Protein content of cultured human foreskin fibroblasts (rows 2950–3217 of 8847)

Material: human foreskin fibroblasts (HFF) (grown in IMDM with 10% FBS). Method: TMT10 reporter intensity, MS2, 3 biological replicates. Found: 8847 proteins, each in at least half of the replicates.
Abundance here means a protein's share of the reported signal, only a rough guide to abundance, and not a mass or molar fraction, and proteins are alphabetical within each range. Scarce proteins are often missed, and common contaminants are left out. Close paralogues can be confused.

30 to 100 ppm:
- ABHD14B Putative protein-lysine deacylase ABHD14B
- ABI2 Abl interactor 2
- ACSF3 Malonate--CoA ligase ACSF3, mitochondrial
- AK5 Adenylate kinase isoenzyme 5
- ALAD Delta-aminolevulinic acid dehydratase
- ANAPC4 Anaphase-promoting complex subunit 4
- ANAPC5 Anaphase-promoting complex subunit 5
- ANTXR1 Anthrax toxin receptor 1
- AP2S1 AP-2 complex subunit sigma
- ARFGEF2 Brefeldin A-inhibited guanine nucleotide-exchange protein 2
- ARFIP2 Arfaptin-2
- ARHGEF16 Rho guanine nucleotide exchange factor 16
- ARID4B AT-rich interactive domain-containing protein 4B
- ARMC6 Armadillo repeat-containing protein 6
- ATG7 Ubiquitin-like modifier-activating enzyme ATG7
- ATL2 Atlastin-2
- ATM Serine-protein kinase ATM
- ATOX1 Copper transport protein ATOX1
- ATP5F1E/ATP5F1EP2 ATP synthase F(1) complex subunit epsilon, mitochondrial
- AXL Tyrosine-protein kinase receptor UFO
- BEND3 BEN domain-containing protein 3
- C17orf75 Protein Njmu-R1
- C19orf53 Leydig cell tumor 10 kDa protein homolog
- C9orf78 Splicing factor C9orf78
- CACTIN Splicing factor Cactin
- CALCOCO1 Calcium-binding and coiled-coil domain-containing protein 1
- CAMSAP1 Calmodulin-regulated spectrin-associated protein 1
- CAMSAP3 Calmodulin-regulated spectrin-associated protein 3
- CASP6 Caspase-6
- CCDC86 Coiled-coil domain-containing protein 86
- CCS Copper chaperone for superoxide dismutase
- CDC40 Pre-mRNA-processing factor 17
- CDC42BPA Serine/threonine-protein kinase MRCK alpha
- CDK7 Cyclin-dependent kinase 7
- CLPP ATP-dependent Clp protease proteolytic subunit, mitochondrial
- CNOT10 CCR4-NOT transcription complex subunit 10
- CNPY2 Canopy FGF signaling regulator 2
- COG6 Conserved oligomeric Golgi complex subunit 6
- COMMD9 COMM domain-containing protein 9
- COX5B Cytochrome c oxidase subunit 5B, mitochondrial
- CPOX Oxygen-dependent coproporphyrinogen-III oxidase, mitochondrial
- CRABP2 Cellular retinoic acid-binding protein 2
- CRYBG1 Beta/gamma crystallin domain-containing protein 1
- CSNK2A2 Casein kinase II subunit alpha'
- CSTF1 Cleavage stimulation factor subunit 1
- CWF19L1 CWF19-like protein 1
- CYB5B Cytochrome b5 type B
- DAB2IP Disabled homolog 2-interacting protein
- DAZAP1 DAZ-associated protein 1
- DCAF13 DDB1- and CUL4-associated factor 13
- DDAH2 Putative hydrolase DDAH2
- DDX51 ATP-dependent RNA helicase DDX51
- DERA Deoxyribose-phosphate aldolase
- DHX8 ATP-dependent RNA helicase DHX8
- DMAP1 DNA methyltransferase 1-associated protein 1
- DNAJB14 DnaJ homolog subfamily B member 14
- DNAJB6 DnaJ homolog subfamily B member 6
- DOP1B Protein DOP1B
- DUT Deoxyuridine 5'-triphosphate nucleotidohydrolase, mitochondrial
- EIF2B2 Translation initiation factor eIF2B subunit beta
- EIF6 Eukaryotic translation initiation factor 6
- EMG1 Ribosomal RNA small subunit methyltransferase NEP1
- EP400 E1A-binding protein p400
- EPG5 Ectopic P granules protein 5 homolog
- ERCC5 DNA excision repair protein ERCC-5
- ETFDH Electron transfer flavoprotein-ubiquinone oxidoreductase, mitochondrial
- EWSR1 RNA-binding protein EWS
- EXOSC8 Exosome complex component RRP43
- EXOSC9 Exosome complex component RRP45
- EXT2 Exostosin-2
- F11R Junctional adhesion molecule A
- F3 Tissue factor
- FADS1 Acyl-CoA (8-3)-desaturase
- FAM120B Constitutive coactivator of peroxisome proliferator-activated receptor gamma
- FAM136A Protein FAM136A
- FERMT1 Fermitin family homolog 1
- FOXK1 Forkhead box protein K1
- GALNT1 Polypeptide N-acetylgalactosaminyltransferase 1
- GALNT6 Polypeptide N-acetylgalactosaminyltransferase 6
- GGCT Gamma-glutamylcyclotransferase
- GHITM Growth hormone-inducible transmembrane protein
- GK/GK3 Glycerol kinase
- GMPPB Mannose-1-phosphate guanylyltransferase catalytic subunit beta
- GMPR2 GMP reductase 2
- GOLM2 Protein GOLM2
- GOLT1B Vesicle transport protein GOT1B
- GOSR1 Golgi SNAP receptor complex member 1
- GOSR2 Golgi SNAP receptor complex member 2
- GPATCH8 G patch domain-containing protein 8
- GPRIN1 G protein-regulated inducer of neurite outgrowth 1
- GPSM1 G-protein-signaling modulator 1
- GTF3C2 General transcription factor 3C polypeptide 2
- H1-0 Histone H1.0
- H1-2 Histone H1.2
- HACL1 2-hydroxyacyl-CoA lyase 1
- HAT1 Histone acetyltransferase type B catalytic subunit
- HDAC1 Histone deacetylase 1
- HMGA1 High mobility group protein HMG-I/HMG-Y
- HOMER3 Homer protein homolog 3
- HS1BP3 HCLS1-binding protein 3
- HSBP1 Heat shock factor-binding protein 1
- HSD17B11 Estradiol 17-beta-dehydrogenase 11
- HSPA13 Heat shock 70 kDa protein 13
- HTATIP2 Protein HTATIP2
- IDH3G Isocitrate dehydrogenase [NAD] subunit gamma, mitochondrial
- IFT27 Intraflagellar transport protein 27 homolog
- IGFBP2 Insulin-like growth factor-binding protein 2
- IKBKB Inhibitor of nuclear factor kappa-B kinase subunit beta
- ISCU Iron-sulfur cluster assembly enzyme ISCU
- ISG20L2 Interferon-stimulated 20 kDa exonuclease-like 2
- ITGB6 Integrin beta-6
- ITPA Inosine triphosphate pyrophosphatase
- JAK1 Tyrosine-protein kinase JAK1
- JPT1 Jupiter microtubule associated homolog 1
- KDSR 3-ketodihydrosphingosine reductase
- KRI1 Protein KRI1 homolog
- KTI12 Protein KTI12 homolog
- LACTB Serine beta-lactamase-like protein LACTB, mitochondrial
- LANCL1 Glutathione S-transferase LANCL1
- LDAH Lipid droplet-associated hydrolase
- LEMD2 LEM domain-containing protein 2
- LRRN1 Leucine-rich repeat neuronal protein 1
- LSM1 U6 snRNA-associated Sm-like protein LSm1
- LSM2 U6 snRNA-associated Sm-like protein LSm2
- LSM4 U6 snRNA-associated Sm-like protein LSm4
- MACROH2A2 Core histone macro-H2A.2
- MAP4K3 Mitogen-activated protein kinase kinase kinase kinase 3
- MAPK8 Mitogen-activated protein kinase 8
- MED12 Mediator of RNA polymerase II transcription subunit 12
- METTL3 N(6)-adenosine-methyltransferase catalytic subunit METTL3
- MFAP1 Microfibrillar-associated protein 1
- MKLN1 Muskelin
- MOB1B MOB kinase activator 1B
- MORF4L1 Mortality factor 4-like protein 1
- MRPL14 Large ribosomal subunit protein uL14m
- MRPL38 Large ribosomal subunit protein mL38
- MRPL58 Large ribosomal subunit protein mL62
- MSRA Mitochondrial peptide methionine sulfoxide reductase
- MSTO1 Protein misato homolog 1
- MTX1 Metaxin-1
- MYCBP c-Myc-binding protein
- NCAPG2 Condensin-2 complex subunit G2
- NCBP3 Nuclear cap-binding protein subunit 3
- NCOR1 Nuclear receptor corepressor 1
- NDC1 Nucleoporin NDC1
- NDUFAF2 NADH dehydrogenase [ubiquinone] 1 alpha subcomplex assembly factor 2
- NDUFAF4 NADH dehydrogenase [ubiquinone] 1 alpha subcomplex assembly factor 4
- NDUFB3 NADH dehydrogenase [ubiquinone] 1 beta subcomplex subunit 3
- NECAP2 Adaptin ear-binding coat-associated protein 2
- NLE1 Notchless protein homolog 1
- NOB1 RNA-binding protein NOB1
- NOL8 Nucleolar protein 8
- NRP1 Neuropilin-1
- NSD2 Histone-lysine N-methyltransferase NSD2
- NTPCR Cancer-related nucleoside-triphosphatase
- NUDCD3 NudC domain-containing protein 3
- NUDT11 Diphosphoinositol polyphosphate phosphohydrolase 3-beta
- NUDT21 Cleavage and polyadenylation specificity factor subunit 5
- NUP35 Nucleoporin NUP35
- NUP37 Nucleoporin Nup37
- NUP58 Nucleoporin p58/p45
- NUP62 Nuclear pore glycoprotein p62
- NUP85 Nuclear pore complex protein Nup85
- NVL Nuclear valosin-containing protein-like
- NXN Nucleoredoxin
- OS9 Protein OS-9
- OSBPL10 Oxysterol-binding protein-related protein 10
- OSBPL11 Oxysterol-binding protein-related protein 11
- OSBPL5 Oxysterol-binding protein-related protein 5
- PAFAH1B3 Platelet-activating factor acetylhydrolase IB subunit alpha1
- PATL1 Protein PAT1 homolog 1
- PDPR Pyruvate dehydrogenase phosphatase regulatory subunit, mitochondrial
- PFDN6 Prefoldin subunit 6
- PI4K2A Phosphatidylinositol 4-kinase type 2-alpha
- POGLUT1 Protein O-glucosyltransferase 1
- POLR1C DNA-directed RNA polymerases I and III subunit RPAC1
- POLR2C DNA-directed RNA polymerase II subunit RPB3
- POLR2E DNA-directed RNA polymerases I, II, and III subunit RPABC1
- POLR3E DNA-directed RNA polymerase III subunit RPC5
- POLRMT DNA-directed RNA polymerase, mitochondrial
- PPIG Peptidyl-prolyl cis-trans isomerase G
- PRAG1 Inactive tyrosine-protein kinase PRAG1
- PRKRA Interferon-inducible double-stranded RNA-dependent protein kinase activator A
- PRMT3 Protein arginine N-methyltransferase 3
- PRPSAP1 Phosphoribosyl pyrophosphate synthase-associated protein 1
- PTPN2 Tyrosine-protein phosphatase non-receptor type 2
- PTPRK Receptor-type tyrosine-protein phosphatase kappa
- PUS1 Pseudouridylate synthase 1 homolog
- RAB11FIP1 Rab11 family-interacting protein 1
- RAB34 Ras-related protein Rab-34
- RABL3 Rab-like protein 3
- RAP2C Ras-related protein Rap-2c
- RB1CC1 RB1-inducible coiled-coil protein 1
- RBBP9 Serine hydrolase RBBP9
- RBFOX2 RNA binding protein fox-1 homolog 2
- RBM12B RNA-binding protein 12B
- RBM22 Pre-mRNA-splicing factor RBM22
- RCL1 RNA 3'-terminal phosphate cyclase-like protein
- RHEB GTP-binding protein Rheb
- RIOK2 Serine/threonine-protein kinase RIO2
- RPP30 Ribonuclease P protein subunit p30
- RPRD1B Regulation of nuclear pre-mRNA domain-containing protein 1B
- SALL4 Sal-like protein 4
- SARS2 Serine--tRNA ligase, mitochondrial
- SETD7 Histone-lysine N-methyltransferase SETD7
- SLC20A2 Sodium-dependent phosphate transporter 2
- SLC38A10 Solute carrier family 38 member 10
- SLC39A10 Zinc transporter ZIP10
- SLC7A1 High affinity cationic amino acid transporter 1
- SLIRP SRA stem-loop-interacting RNA-binding protein, mitochondrial
- SMAD5 Mothers against decapentaplegic homolog 5
- SMAP2 Stromal membrane-associated protein 2
- SMARCB1 SWI/SNF-related matrix-associated actin-dependent regulator of chromatin subfamily B member 1
- SNRPB2 U2 small nuclear ribonucleoprotein B''
- SNX18 Sorting nexin-18
- SNX30 Sorting nexin-30
- SOS1 Son of sevenless homolog 1
- SPAG5 Sperm-associated antigen 5
- SREK1 Splicing regulatory glutamine/lysine-rich protein 1
- SRSF5 Serine/arginine-rich splicing factor 5
- STAT5B/STAT5A Signal transducer and activator of transcription 5B
- STK26 Serine/threonine-protein kinase 26
- STK4 Serine/threonine-protein kinase 4
- STRBP Spermatid perinuclear RNA-binding protein
- STS Steryl-sulfatase
- STX3 Syntaxin-3
- SURF4 Surfeit locus protein 4
- TACC3 Transforming acidic coiled-coil-containing protein 3
- TAF2 Transcription initiation factor TFIID subunit 2
- TARS2 Threonine--tRNA ligase, mitochondrial
- TASOR Protein TASOR
- TBC1D10B TBC1 domain family member 10B
- TBCC Tubulin-specific chaperone C
- TCF25 Ribosome quality control complex subunit TCF25
- TEAD3 Transcriptional enhancer factor TEF-5
- TFB2M Dimethyladenosine transferase 2, mitochondrial
- THOC6 THO complex subunit 6
- TJAP1 Tight junction-associated protein 1
- TMED2 Transmembrane emp24 domain-containing protein 2
- TMED3 Transmembrane emp24 domain-containing protein 3
- TMEM87A Transmembrane protein 87A
- TMX1 Thioredoxin-related transmembrane protein 1
- TOM1 Target of Myb1 membrane trafficking protein
- TOMM20 Mitochondrial import receptor subunit TOM20 homolog
- TRA2A Transformer-2 protein homolog alpha
- TRAPPC11 Trafficking protein particle complex subunit 11
- TRAPPC3 Trafficking protein particle complex subunit 3
- TRIM2 Tripartite motif-containing protein 2
- TRIM5 Tripartite motif-containing protein 5
- TRIM56 E3 ubiquitin-protein ligase TRIM56
- TRIP13 Pachytene checkpoint protein 2 homolog
- TRIP6 Thyroid receptor-interacting protein 6
- TRMT5 tRNA (guanine(37)-N(1))-methyltransferase
- TSC22D1 TSC22 domain family protein 1
- TTK Dual specificity protein kinase TTK
- UBLCP1 Ubiquitin-like domain-containing CTD phosphatase 1
- USP19 Ubiquitin carboxyl-terminal hydrolase
- VAMP5 Vesicle-associated membrane protein 5
- VPS16 Vacuolar protein sorting-associated protein 16 homolog
- VPS25 Vacuolar protein-sorting-associated protein 25
- VRK2 Serine/threonine-protein kinase VRK2
- WIPI2 WD repeat domain phosphoinositide-interacting protein 2
- XAB2 Pre-mRNA-splicing factor SYF1
- XPC DNA repair protein complementing XP-C cells
- YIF1B Protein YIF1B
- YTHDC1 YTH domain-containing family protein
- ZNF318 Zinc finger protein 318
- ZNF512 Zinc finger protein 512